Mus musculus Ribose-phosphate pyrophosphokinase 1 (Prps1) (entries 1 to 194 of 389)

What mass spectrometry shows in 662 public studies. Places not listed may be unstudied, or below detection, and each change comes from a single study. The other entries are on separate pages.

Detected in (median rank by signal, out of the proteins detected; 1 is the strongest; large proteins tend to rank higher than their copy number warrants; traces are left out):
• rectus femoris muscle [no. 190 of 2700 (1 study)]
• gonadal white adipocytes [no. 320 of 7600 (1 study)]
• blood progenitor cells [no. 470 of 8300 (1 study)]
• naive CD4+ T cells [no. 340 of 3800 (3 studies, 160 to 1000)]
• pluripotent stem cells [no. 460 of 7000 (1 study)]
• thymus [no. 500 of 7800 (3 studies, 110 to 580)]
• pancreatic cancer organoids [no. 420 of 5100 (1 study)]
• tibialis anterior muscle [no. 260 of 2000 (3 studies, 180 to 960)]
• reticulocytes [no. 270 of 2000 (1 study)]
• hippocampal graft (Homo sapiens with Mus musculus) [no. 530 of 7600 (1 study)]
• sperm [no. 360 of 3400 (2 studies, 140 to 570)]
• Ba/F3 cells [no. 430 of 4900 (3 studies, 340 to 1800)]
• T-cell blasts [no. 400 of 4100 (1 study)]
• nucleus pulposus [no. 410 of 4300 (1 study)]
• marginal zone B cells [no. 450 of 4900 (1 study)]
• splenic marginal zone B cells [no. 450 of 4900 (1 study)]
• spermatocytes [no. 560 of 7000 (1 study)]
• embryonic cerebral cortex [no. 540 of 6200 (2 studies, 480 to 600)]
• gastrocnemius muscle [no. 380 of 3100 (6 studies, 180 to 810)]
• small cell lung cancer cells [no. 540 of 5700 (1 study)]
• nucleus accumbens [no. 420 of 3400 (2 studies, 330 to 510)]
• retinal progenitor cells [no. 500 of 4700 (1 study)]
• naive CD8+ T cells [no. 500 of 4700 (2 studies, 390 to 600)]
• round spermatids [no. 570 of 6100 (2 studies, 500 to 640)]
• immortalized bone marrow-derived macrophages [no. 520 of 5100 (3 studies, 400 to 1000)]
• lymph node T cells [no. 620 of 7000 (1 study)]
• γδT17 cells [no. 590 of 6100 (1 study)]
• pancreatic islets [no. 600 of 5900 (5 studies, 270 to 870)]
• cytotoxic T cells [no. 640 of 6600 (5 studies, 600 to 1700)]
• activated B cells [no. 700 of 7800 (2 studies, 540 to 850)]
• natural killer cells [no. 540 of 4600 (1 study)]
• hematopoietic progenitor cells [no. 670 of 6600 (1 study)]
• lung adenocarcinoma cells [no. 620 of 5500 (1 study)]
• IMG microglial cells [no. 740 of 7700 (2 studies, 710 to 760)]
• subcutaneous adipose tissue [no. 670 of 6200 (2 studies, 300 to 1000)]
• iKras PDAC cells [no. 610 of 5100 (1 study)]
• prefrontal cortex [no. 620 of 5100 (3 studies, 540 to 1200)]
• T cells [no. 700 of 6100 (3 studies, 540 to 750)]
• BV-2 cells [no. 710 of 6000 (5 studies, 460 to 800)]
• RAW264.7 cells [no. 670 of 5300 (3 studies, 600 to 1400)]
• preMegE bone marrow progenitors [no. 600 of 4200 (1 study)]
• preCFU-E bone marrow progenitors [no. 620 of 4400 (1 study)]
• neocortex [no. 680 of 5100 (1 study)]
• spinal cord macrophages [no. 860 of 8400 (1 study)]
• RAW264.7 cells (Mus musculus with Streptococcus suis) [no. 510 of 2800 (1 study)]
• visceral adipose tissue [no. 770 of 6300 (2 studies, 240 to 1300)]
• embryonic stem cells [no. 700 of 5000 (25 studies, middle half 520 to 1000)]
• extensor digitorum longus muscle [no. 580 of 3400 (2 studies, 430 to 720)]
• lung tumor [no. 700 of 5000 (2 studies, 390 to 1000)]
• epididymal white adipose tissue [no. 690 of 4600 (4 studies, 380 to 1400)]
• splenic CD4+ T cells [no. 420 of 1700 (1 study)]
• head [no. 780 of 5800 (1 study)]
• CD8+ T cells [no. 840 of 6500 (15 studies, middle half 440 to 1000)]
• corpus callosum [no. 750 of 5100 (2 studies, 740 to 750)]
• neural stem cells [no. 670 of 4000 (3 studies, 610 to 850)]
• RIL-175 cells [no. 470 of 1900 (1 study)]
• bone marrow inflammatory monocytes [no. 890 of 6700 (1 study)]
• MPC3 cells [no. 550 of 2500 (1 study)]
• GT1-7 cells [no. 670 of 3700 (1 study)]
• embryo [no. 830 of 5700 (1 study)]
• cortico-hippocampal neurons [no. 680 of 3800 (1 study)]
• CD4+ T cells [no. 870 of 6100 (9 studies, middle half 560 to 920)]
• spermatogonia [no. 880 of 5900 (2 studies, 620 to 1100)]
• triceps brachii muscle [no. 510 of 2000 (1 study)]
• cortical neurons (Mus musculus with West Nile virus) [no. 800 of 4800 (1 study)]
• hippocampus [no. 740 of 4200 (42 studies, middle half 530 to 1100)]
• neural progenitor cells [no. 560 of 2400 (3 studies, 300 to 750)]
• spinal cord [no. 660 of 3300 (5 studies, 440 to 1200)]
• neuroblastoma tumor [no. 1100 of 8200 (2 studies, 1000 to 1100)]
• pre-B cells [no. 660 of 3100 (1 study)]
• ventral tegmental area [no. 680 of 3200 (1 study)]
• testis [no. 890 of 5500 (8 studies, middle half 620 to 1200)]
• Neuro-2a cells [no. 860 of 5200 (4 studies, 460 to 1100)]
• retina [no. 800 of 4500 (12 studies, middle half 730 to 1400)]
• hypothalamus [no. 770 of 3900 (9 studies, middle half 500 to 950)]
• quadriceps muscle [no. 690 of 3100 (3 studies, 630 to 730)]
• muscle [no. 740 of 3500 (1 study)]
• C2C12 cells [no. 970 of 6100 (2 studies, 620 to 1300)]
• forearm bone [no. 1000 of 6400 (1 study)]
• LLC cells [no. 930 of 5500 (1 study)]
• MIN6 cells [no. 950 of 5600 (2 studies, 940 to 970)]
• calvarial osteoblasts [no. 900 of 4800 (1 study)]
• Hoxb8 progenitor cells [no. 900 of 4800 (1 study)]
• thoracic aorta [no. 1200 of 7900 (1 study)]
• cerebral cortex [no. 930 of 5000 (13 studies, middle half 800 to 1100)]
• lung fibroblasts [no. 1100 of 7100 (1 study)]
• pelvis [no. 1000 of 6100 (1 study)]
• pancreatic cancer cells [no. 1100 of 7100 (1 study)]
• cone photoreceptors [no. 450 of 1100 (1 study)]
• spleen [no. 1100 of 6300 (12 studies, middle half 850 to 1300)]
• induced regulatory T cells [no. 840 of 3800 (1 study)]
• activated CD4+ T cells [no. 930 of 4600 (2 studies, 870 to 990)]
• spleen B cells [no. 1100 of 5900 (2 studies, 720 to 1400)]
• Pfa1 embryonic fibroblasts [no. 600 of 1900 (1 study)]
• striatum [no. 1000 of 5200 (8 studies, middle half 670 to 1100)]
• adipose tissue [no. 1100 of 6500 (1 study)]
• peritoneal exudate cells [no. 960 of 4700 (1 study)]
• brain [no. 930 of 4400 (41 studies, middle half 680 to 1300)]
• muscle satellite cells [no. 730 of 2700 (1 study)]
• cortex [no. 820 of 3400 (4 studies, 450 to 3000)]
• leukemia stem cells [no. 1100 of 6100 (2 studies, 480 to 1700)]
• dentate gyrus [no. 870 of 3800 (2 studies, 260 to 1500)]
• skin fibroblasts [no. 1100 of 5400 (1 study)]
• cortical neurons [no. 1100 of 5500 (7 studies, 510 to 2100)]
• MutuDC cells [no. 1200 of 6400 (1 study)]
• prostate [no. 820 of 3100 (2 studies, 780 to 850)]
• synovial fluid cells [no. 830 of 3100 (1 study)]
• bone marrow pro/pre-B cells [no. 970 of 4200 (1 study)]
• cerebral microvessels [no. 720 of 2300 (1 study)]
• medial prefrontal cortex [no. 740 of 2400 (1 study)]
• NIH-3T3 cells [no. 960 of 4100 (8 studies, middle half 520 to 1400)]
• E0771 cells [no. 1200 of 6000 (1 study)]
• 8-cell embryo [no. 890 of 3400 (2 studies, 690 to 1100)]
• brainstem [no. 1100 of 5000 (2 studies, 920 to 1300)]
• cortical thymic epithelial cells [no. 840 of 2900 (1 study)]
• blastocyst [no. 1000 of 4400 (3 studies, 670 to 1500)]
• right atrium [no. 1100 of 5500 (2 studies, 1000 to 1200)]
• intestinal organoids [no. 1100 of 4600 (3 studies, 760 to 3600)]
• oocytes and preimplantation embryos [no. 800 of 2600 (1 study)]
• femur [no. 960 of 3700 (2 studies, 820 to 1100)]
• bone marrow-derived macrophages [no. 1100 of 5100 (9 studies, middle half 850 to 2300)]
• CLU177 cells [no. 1000 of 4100 (1 study)]
• activated splenocytes [no. 1100 of 5000 (1 study)]
• ovary [no. 1300 of 6900 (2 studies, 1200 to 1400)]
• pericytes [no. 1100 of 5000 (1 study)]
• morula [no. 930 of 3300 (3 studies, 510 to 1800)]
• pancreas [no. 1400 of 7000 (3 studies, 980 to 1400)]
• tenocytes [no. 1300 of 6200 (1 study)]
• left atrium [no. 1200 of 5300 (2 studies, 1100 to 1300)]
• suprachiasmatic nucleus [no. 640 of 1500 (1 study)]
• MEF cells [no. 1200 of 5100 (1 study)]
• distal colon [no. 1300 of 6000 (1 study)]
• hepatocytes [no. 1400 of 6600 (3 studies, 550 to 2700)]
• forebrain excitatory neurons [no. 1200 of 4700 (1 study)]
• kidney glomerulus [no. 1600 of 8800 (1 study)]
• liver [no. 1200 of 4800 (74 studies, middle half 910 to 1500)]
• subcutaneous white adipose tissue [no. 1400 of 6100 (3 studies, 1300 to 1700)]
• cardiac endothelial cells [no. 810 of 2100 (1 study)]
• cardiac outflow tract [no. 1400 of 6200 (1 study)]
• microglia [no. 1300 of 5600 (10 studies, middle half 830 to 1900)]
• neural retina [no. 1400 of 6200 (2 studies, 760 to 2000)]
• lung neutrophils [no. 1100 of 4000 (2 studies, 1000 to 1200)]
• frontal cortex [no. 1200 of 4200 (3 studies, 650 to 2200)]
• gastruloids [no. 1300 of 5000 (1 study)]
• embryonic fibroblasts [no. 1300 of 5000 (23 studies, middle half 870 to 1500)]
• cecum [no. 1200 of 4200 (1 study)]
• liver sinusoidal endothelial cells [no. 1500 of 6500 (1 study)]
• hippocampal neurons [no. 1600 of 7300 (2 studies, 1400 to 1700)]
• BMA3.1A7 cells [no. 1400 of 5500 (1 study)]
• soleus muscle [no. 1200 of 4200 (5 studies, 500 to 1300)]
• mIMCD-3 cells [no. 1300 of 5100 (2 studies, 870 to 1800)]
• calvaria [no. 1300 of 4600 (1 study)]
• bone marrow neutrophils [no. 1200 of 4000 (3 studies, 520 to 1300)]
• small intestine [no. 1600 of 6900 (1 study)]
• proximal colon [no. 1500 of 5900 (1 study)]
• skeletal muscle [no. 1100 of 3600 (13 studies, middle half 880 to 1800)]
• peritoneal mast cells [no. 1300 of 4700 (1 study)]
• pancreatic epithelial cells [no. 1400 of 5400 (1 study)]
• ileum [no. 1500 of 6100 (1 study)]
• circle of Willis [no. 1200 of 4000 (1 study)]
• AML cells [no. 1400 of 5600 (1 study)]
• bone marrow [no. 1300 of 4400 (4 studies, 420 to 3700)]
• cerebellum [no. 1500 of 5700 (8 studies, middle half 1100 to 1700)]
• hippocampal CA pyramidal cell layer [no. 1200 of 3800 (1 study)]
• dentate gyrus granule cell layer [no. 1200 of 3700 (1 study)]
• flexor digitorum brevis muscle [no. 820 of 1700 (1 study)]
• primary myoblasts [no. 1400 of 5000 (2 studies, 1400 to 1500)]
• sciatic nerve [no. 1400 of 4500 (5 studies, 1300 to 1600)]
• heart left ventricle [no. 1300 of 4200 (5 studies, 910 to 3200)]
• lung [no. 1500 of 5400 (20 studies, middle half 980 to 2100)]
• immortalized macrophages [no. 1200 of 3400 (2 studies, 1100 to 1300)]
• dorsal root ganglion [no. 1800 of 7600 (2 studies, 1600 to 2000)]
• spleen T cells [no. 1200 of 3300 (1 study)]
• Th17 cells [no. 1200 of 3100 (1 study)]
• colon (Mus musculus with Citrobacter rodentium) [no. 1500 of 4700 (1 study)]
• mini-oocytes [no. 1700 of 6000 (1 study)]
• Hepa 1-6 cells [no. 1700 of 6100 (2 studies, 1500 to 1900)]
• left ventricle [no. 1500 of 4900 (4 studies, 850 to 2300)]
• blood myeloid cells [no. 1700 of 6000 (1 study)]
• monocytic MDSCs [no. 950 of 1900 (1 study)]
• Hoxb8-FL cells [no. 1100 of 2600 (1 study)]
• mixed forebrain culture [no. 1300 of 3300 (1 study)]
• bEnd.3 cells [no. 1600 of 5300 (2 studies, 840 to 2400)]
• J774A.1 cells [no. 1700 of 5900 (1 study)]
• mammary tumor cells [no. 1200 of 2700 (1 study)]
• 4-cell embryo [no. 1300 of 3300 (2 studies, 750 to 1800)]
• bone marrow-derived dendritic cells [no. 1200 of 2900 (2 studies, 1200 to 1300)]
• fibroblasts [no. 1600 of 4800 (1 study)]
• right ventricle [no. 1600 of 4900 (3 studies, 1400 to 2400)]
• B16 cells [no. 1700 of 5600 (1 study)]
• bone marrow-derived dendritic cells (Mus musculus with Murine coronavirus) [no. 1200 of 2600 (1 study)]
• lineage-negative bone marrow cells [no. 1500 of 4000 (1 study)]
• kidney [no. 1600 of 4800 (20 studies, middle half 1300 to 1900)]
• colon crypt stem cells [no. 940 of 1600 (1 study)]